**Rab5 (Ras-related protein Rab5), Drosophila melanogaster [Q9V3I2]**

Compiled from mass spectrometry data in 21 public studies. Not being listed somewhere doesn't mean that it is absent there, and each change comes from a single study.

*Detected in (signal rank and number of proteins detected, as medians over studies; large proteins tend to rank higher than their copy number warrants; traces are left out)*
prepupa — no. 670 of 6900 (1 study)
embryo — no. 360 of 1600 (1 study)
head — no. 800 of 4600 (4 studies, 520 to 980)
larva — no. 980 of 5100 (2 studies, 900 to 1000)
whole body — no. 780 of 3100 (3 studies, 440 to 1000)
preblastoderm embryo extract — no. 840 of 2500 (1 study)
midgut — no. 760 of 1900 (2 studies, 660 to 850)
S2R+ cells — no. 1200 of 4200 (1 study)
flight muscle — no. 930 of 2200 (1 study)
testis — no. 1500 of 5700 (1 study)
female reproductive tract — no. 1100 of 1700 (1 study)
male accessory gland — no. 1100 of 1600 (1 study)

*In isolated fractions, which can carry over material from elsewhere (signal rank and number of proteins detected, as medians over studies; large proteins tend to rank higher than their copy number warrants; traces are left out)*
S2 cells, lipid droplets — no. 140 of 4100 (1 study)
L2-4 cells, final pellet — no. 530 of 3300 (1 study)
Kc167 cells, nucleus — no. 670 of 3600 (1 study)
L2-4 cells, soluble nuclear extract — no. 720 of 3800 (1 study)
L2-4 cells, membranes — no. 740 of 3900 (1 study)
L2-4 cells, chromatin — no. 940 of 3400 (1 study)
L2-4 cells, cytoplasm — no. 930 of 3300 (1 study)

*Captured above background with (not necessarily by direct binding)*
Golgi Mgat2-TurboID vs cytosolic V5-TurboID labeling [NeutrAvidin pull-downs of biotinylated proteins from fat body of Drosophila melanogaster larvae 0 h after wing imaginal disc ablation]: 2-fold (n=3)

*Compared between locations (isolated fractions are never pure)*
jump muscle vs flight muscle [Drosophila melanogaster]: 1.7-fold lower (n=2)